# Homo sapiens BHMT (Betaine--homocysteine S-methyltransferase 1)

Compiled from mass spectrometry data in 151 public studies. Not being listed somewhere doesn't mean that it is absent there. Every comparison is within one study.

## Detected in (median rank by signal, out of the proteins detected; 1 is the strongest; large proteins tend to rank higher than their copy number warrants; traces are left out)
kidney tubulointerstitium: no. 33 of 6800 (1 study)
primary hepatocytes: no. 32 of 4900 (3 studies, 28 to 62)
liver: no. 35 of 4700 (21 studies, middle half 27 to 88)
hepatocytes: no. 38 of 3500 (7 studies, 25 to 83)
kidney cortex: no. 45 of 4600 (2 studies, 20 to 70)
kidney: no. 48 of 2700 (10 studies, middle half 22 to 64)
kidney tubules: no. 78 of 5000 (1 study)
tubulointerstitium: no. 57 of 1300 (1 study)
hepatocyte spheroids: no. 94 of 3200 (3 studies, 67 to 200)
bile: no. 78 of 2000 (2 studies, 39 to 120)
liver spheroids: no. 150 of 3700 (2 studies)
metastatic pancreatic ductal adenocarcinoma tumor: no. 220 of 7000 (1 study)
lens: no. 110 of 880 (2 studies, 51 to 170)
glomeruli: no. 160 of 1600 (3 studies, 140 to 970)
blood: no. 200 of 950 (1 study)
teratoma: no. 390 of 3400 (1 study)
glomerulus: no. 290 of 1600 (6 studies, 120 to 700)
urine: no. 240 of 990 (12 studies, middle half 180 to 350)
thrombus: no. 400 of 2300 (1 study)
kidney organoids: no. 600 of 4200 (1 study)
vitreous humor: no. 320 of 540 (1 study)
urinary bladder: no. 900 of 3100 (2 studies, 270 to 1500)
lentoid bodies: no. 1900 of 8700 (1 study)
surgical drain fluid: no. 880 of 1700 (1 study)
stem cell-derived cardiomyocyte aggregates: no. 1400 of 4000 (1 study)
foreskin fibroblasts: no. 2500 of 9000 (1 study)
bile duct: no. 1800 of 4600 (1 study)
C3A cells: no. 1700 of 3400 (1 study)
CD4+CCR6+ T cells: no. 2000 of 5000 (1 study)
cardiac organoids: no. 2000 of 5000 (2 studies, 1200 to 2800)
myocardium: no. 1500 of 2800 (1 study)
ovarian carcinoma: no. 2000 of 4400 (1 study)
gastric cancer cell lines: no. 2600 of 7500 (1 study)
breast: no. 2700 of 7300 (1 study)
renal proximal tubular epithelial cells (Homo sapiens with BK polyomavirus): no. 2900 of 7500 (1 study)
renal proximal tubular epithelial cells: no. 3000 of 7500 (1 study)
embryonic stem cells: no. 3300 of 9000 (1 study)
HepG2 cells: no. 3100 of 6700 (9 studies, middle half 1500 to 3800)
induced neurons: no. 3900 of 8700 (2 studies, 3500 to 4300)
HepAD38 cells: no. 2900 of 4400 (1 study)
thoracic aorta: no. 4000 of 6800 (1 study)
2-cell embryo: no. 4000 of 6100 (1 study)
CA1 region of hippocampus: no. 3700 of 5300 (1 study)
VL-17A cells: no. 4000 of 6100 (1 study)
iPSC-derived dopaminergic neurons: no. 5300 of 8800 (1 study)
NCI-H660 cells: no. 5500 of 9500 (1 study)
prefrontal cortex: no. 5300 of 8500 (1 study)
pancreatic neuroendocrine neoplasm: no. 4800 of 7000 (1 study)
induced pluripotent stem cells: no. 5900 of 9600 (1 study)
embryoid bodies: no. 6200 of 9500 (1 study)

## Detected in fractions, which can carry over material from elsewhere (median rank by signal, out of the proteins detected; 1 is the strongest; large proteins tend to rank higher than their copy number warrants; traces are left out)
liver, RIPA-soluble fraction: no. 22 of 2200 (1 study)
primary hepatocytes, culture medium: no. 20 of 870 (1 study)
liver, S9 fraction: no. 27 of 850 (1 study)
liver, RIPA-insoluble fraction: no. 46 of 1600 (1 study)
glomerulus, cellular fraction: no. 74 of 2300 (1 study)
liver, microsomes: no. 110 of 3800 (1 study)
liver, low-speed pellet: no. 120 of 3600 (1 study)
blood, depleted of abundant proteins: no. 83 of 710 (1 study)
glomerulus, extracellular matrix-enriched fraction: no. 120 of 1100 (1 study)
liver, mitochondria: no. 86 of 480 (1 study)
MRC-5 cells, extracellular vesicles: no. 120 of 830 (1 study)
kidney tubulointerstitium, cellular fraction: no. 200 of 2000 (1 study)
urine, extracellular vesicles: no. 180 of 1500 (9 studies, middle half 140 to 210)
kidney tubulointerstitium, extracellular matrix-enriched fraction: no. 250 of 1500 (1 study)
brain microvascular endothelial cells, extracellular vesicles: no. 340 of 1500 (1 study)
blood plasma, depleted of abundant proteins: no. 480 of 1800 (2 studies, 380 to 570)
iPSC-derived astrocytes, extracellular vesicles: no. 800 of 3600 (1 study)
neuroblastoma xenograft, plasma membrane: no. 1300 of 4400 (1 study)

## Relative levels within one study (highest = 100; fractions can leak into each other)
HCC2157 cells 100, HCC1599 cells 36, MDA-MB-453 cells 32, HCC1937 cells 31, down to BT-549 cells 26
hepatocytes 100, Kupffer cells 4
embryoid bodies 100, foreskin fibroblasts 36, embryonic stem cells 24
COG-LL-355h cells 100, COG-LL-394h cells 95, Kasumi-10 cells 73, COG-LL-402h cells 69, down to KOPN-8 cells 16

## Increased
extracellular vesicles isolated from human amniotic fluid; term vs second trimester gestation: 3.7-fold (n=6)
high-abundance-protein-depleted serum from adult humans; COVID-19 patients vs healthy controls: 1.5-fold (n=7)
embryoid bodies differentiated from human H9 embryonic stem cells vs human H9 embryonic stem cells; embryoid body differentiation vs undifferentiated stem cells: 4-fold (n=3)
embryoid bodies differentiated from human HS980 embryonic stem cells vs human HS980 embryonic stem cells; embryoid body differentiation vs undifferentiated stem cells: 1.4-fold (n=3)
human HepG2 cells; JMJD5 (KDM8) knockout vs wild type: 2.5-fold (n=3)
human iPSC-derived NGN2-induced glutamatergic neurons; differentiation time point 10 vs time point 1: 16-fold (n=2)
H9 human embryonic stem cells differentiating into induced neurons by NGN2 induction; day 1 vs day 0 of neuronal differentiation: 2.9-fold (n=2)
H9 human embryonic stem cells differentiating into induced neurons by NGN2 induction; day 2 vs day 0 of neuronal differentiation: 7.1-fold (n=2)
H9 human embryonic stem cells differentiating into induced neurons by NGN2 induction; day 4 vs day 0 of neuronal differentiation: 7.5-fold (n=2)
H9 human embryonic stem cells differentiating into induced neurons by NGN2 induction; day 6 vs day 0 of neuronal differentiation: 5.1-fold (n=2); this study has 5 more such comparisons
human iPSC-derived cells carrying doxycycline-inducible NGN2, cultured feeder-free; day 14 of neuronal induction vs undifferentiated iPSCs: quantified only in Day 14 neurons (n=3)
decellularized extracellular matrix deposited by iPSC-derived cardiac fibroblasts; pro-fibrotic conditions (no bFGF, higher seeding density) vs control (bFGF): 2.1-fold (n=3)
human KOLF2.1J iPSCs differentiated into neurons in culture; day 3 of neuronal differentiation vs undifferentiated iPSCs: 4.3-fold (n=5)
human KOLF2.1J iPSCs differentiated into neurons in culture; day 7 of neuronal differentiation vs undifferentiated iPSCs: 9.5-fold (n=5)
human KOLF2.1J iPSCs differentiated into neurons in culture; day 10 of neuronal differentiation vs undifferentiated iPSCs: 8-fold (n=5)
human KOLF2.1J iPSCs differentiated into neurons in culture; day 14 of neuronal differentiation vs undifferentiated iPSCs: 16-fold (n=5); this study has 2 more such comparisons
human Ff-I01 iPSCs differentiated into hepatocyte-like cells in 2D culture; day 17 of differentiation vs day 0 iPSCs: 26-fold (n=2)
human Ff-I01 iPSCs differentiated into hepatocyte-like cells in 2D culture; day 21 of differentiation vs day 0 iPSCs: 44-fold (n=3)
human K562 chronic myeloid leukemia cells and their imatinib-resistant derivative ImR; imatinib-resistant ImR vs parental K562, both drug-free: 2-fold (n=4)
fresh-frozen tumour tissue from patients with liver or bile duct cancers; hepatocellular carcinoma vs intrahepatic cholangiocarcinoma on normal liver: 5.6-fold (n=6)
laser-microdissected cells from formalin-fixed prostate tissue of a patient with signet ring cell carcinoma; signet ring carcinoma cells vs non-cancerous epithelial cells: quantified only in signet ring cells (n=3)
human ReNcell neural stem cells differentiated into neurons; day 3 vs day 0 of neuronal induction, 2D culture: 1.8-fold (n=2)
human ReNcell neural stem cells differentiated into neurons; day 8 vs day 0 of neuronal induction, 2D culture: 5.1-fold (n=2)
human ReNcell neural stem cells differentiated into neurons; day 18 vs day 0 of neuronal induction, 2D culture: 8.8-fold (n=2)
human ReNcell neural stem cells differentiated into neurons; day 8 vs day 0 of neuronal induction, 3D culture: 2.3-fold (n=2)
human SEM B-cell acute lymphoblastic leukemia cells carrying an auxin-inducible degron on CTCF; CTCF degradation by IAA (48 h) vs untreated: 1.5-fold (n=3)
human SU-DHL-6 diffuse large B cell lymphoma cells; DOT1L inhibitor plus EZH2 inhibitor vs DMSO: 2-fold (n=4)

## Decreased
culture medium of differentiated human HepaRG cells; 10 µM tebufenpyrad (24 h) vs DMSO solvent control: 2.6-fold (n=3)
3D spheroids of primary human hepatocytes; two weeks vs one week in culture, untreated: 1.8-fold (n=3)
human induced pluripotent stem cells differentiated into keratinocytes in culture; day 17 of differentiation vs day 0: quantified only in Day 0 (n=5)
human iPSC-derived microglia-like cells; 1000 nM PTN vs untreated: 2.2-fold (n=4)
human NGN3-inducible iPSC-derived neurons (NGN3m line) differentiated in culture; day 5 vs day 3 of doxycycline-induced NGN3 differentiation: 2.3-fold (n=3)
adjacent non-tumour kidney tissue from patients with chromophobe renal cell carcinoma; chromophobe renal cell carcinoma tumour vs adjacent healthy kidney tissue: 1600-fold (n=10)
formalin-fixed paraffin-embedded kidney explant tissue from humans; diabetic kidney disease vs non-diseased kidney: 2.3-fold (n=5)
kidney organoids differentiated from human induced pluripotent stem cells; day 34 vs day 22 of differentiation: 1.6-fold (n=3)
liver tissue from patients with hepatocellular carcinoma; hepatocellular carcinoma tumor vs adjacent non-tumor tissue: 8.6-fold (n=124)
liver tissue of hepatocellular carcinoma patients; hepatocellular carcinoma tumor vs matched adjacent non-tumor tissue: 5.1-fold (n=8)
formalin-fixed paraffin-embedded liver tissue from patients with hepatocellular carcinoma; lymphocyte-rich hepatocellular carcinoma vs adjacent normal tissue: 3.5-fold (n=13)
immune cell-depleted cell pellets (tumor, hepatocyte and stromal cells) from liver tissue of patients with hepatocellular carcinoma; hepatocellular carcinoma tumor vs adjacent non-tumorous liver: 5.3-fold (n=29)
RIPA-soluble protein fraction of human liver tissue; severe alcohol-related hepatitis vs healthy liver: 6.5-fold (n=11)
RIPA-soluble protein fraction of human liver tissue; alcohol-related cirrhosis vs healthy liver: 1.9-fold (n=11)
RIPA-soluble protein fraction of human liver tissue; severe alcohol-related hepatitis vs alcohol-related cirrhosis: 3.2-fold (n=12)
RIPA-insoluble protein fraction of human liver tissue; severe alcohol-related hepatitis vs healthy liver: 3.3-fold (n=11)
liver biopsies from adults; hepatocellular carcinoma vs healthy liver: 8.9-fold (n=3)
serum-free culture medium of human MDA-MB-231 breast cancer cells; palbociclib (7 days) vs DMSO: 1.7-fold (n=3)
urine of adult people; CKD stage 5 vs healthy controls: 3.4-fold (n=6)
urine of people in living kidney transplantation; recipients 4 weeks after transplantation vs donors before transplantation: 2.1-fold (n=23)

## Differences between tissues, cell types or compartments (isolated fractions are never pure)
Homo sapiens; foreskin fibroblasts vs H9 embryonic stem cells: 1.4-fold higher (n=3)
Homo sapiens; hepatic stellate cells vs hepatocytes: quantified only in Hepatocytes (n=3)
Homo sapiens; liver sinusoidal endothelial cells vs hepatocytes: quantified only in Hepatocytes (n=3)
serum-free conditioned medium of human MRC5 lung fibroblasts; extracellular vesicle fraction vs soluble factor fraction: 2.9-fold higher (n=5)

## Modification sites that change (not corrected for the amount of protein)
T379 and/or T390 phosphorylation (Q93088): human retinal pigment epithelial cells; USP7 inhibitor (4 h) vs untreated: 3.6-fold lower (n=2)